# Scutellarein tetramethyl ether

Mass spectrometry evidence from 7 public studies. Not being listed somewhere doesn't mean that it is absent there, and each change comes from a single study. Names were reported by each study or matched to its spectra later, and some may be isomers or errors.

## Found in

- leaf (Citrus sinensis) | 2 studies
- fruit (Citrus sinensis) | 2 studies
- budwood (Citrus sinensis) | 1 study
- fruit juice (Citrus sinensis) | 1 study
- orange (Citrus sinensis) | 1 study
- fruit peel (Citrus sinensis) | 1 study
- leaf (Origanum vulgare) | 1 study
- fig jam (food metagenome) | 1 study